== PE 18:1_20:4;O3 ==

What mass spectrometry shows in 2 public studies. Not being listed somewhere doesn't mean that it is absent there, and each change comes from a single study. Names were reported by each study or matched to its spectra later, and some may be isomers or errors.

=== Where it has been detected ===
  MDA-MB-231 cells (Homo sapiens) — 1 study

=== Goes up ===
  1 µM RSL3 vs DMSO, 2 h — human MDA-MB-231 breast cancer cells — 6.3x (n=5)
  1 µM RSL3 vs DMSO, 4 h — human MDA-MB-231 breast cancer cells — 10x (n=3)
  1 µM RSL3 vs DMSO, 6 h — human MDA-MB-231 breast cancer cells — 8.1x (n=3)
  1 µM RSL3 vs DMSO, 24 h — human MDA-MB-231 breast cancer cells — 2.1x (n=3); this study has 5 more such comparisons
  1 µM RSL3 (2 h) vs DMSO — human MDA-MB-231 breast cancer cells — 6.4x (n=6)
  10 µM RSL3 (2 h) vs DMSO — human MDA-MB-231 breast cancer cells — 4.9x (n=3)
  1 µM compound 1 (2 h) vs DMSO — human MDA-MB-231 breast cancer cells — 17x (n=3)
  3 µM compound 1 (2 h) vs DMSO — human MDA-MB-231 breast cancer cells — 28x (n=3); this study has 8 more such comparisons

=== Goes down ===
  Zeb1 knockdown vs control shRNA, DMSO, 2 h — human MDA-MB-231 breast cancer cells — 7.2x (n=3)
  Zeb1 knockdown vs control shRNA, 1 µM RSL3, 2 h — human MDA-MB-231 breast cancer cells — 27x (n=3)
  RSL3 plus ferrostatin-1 vs RSL3 alone, 1 µM RSL3 for 2 h — human MDA-MB-231 breast cancer cells — 24x (n=3)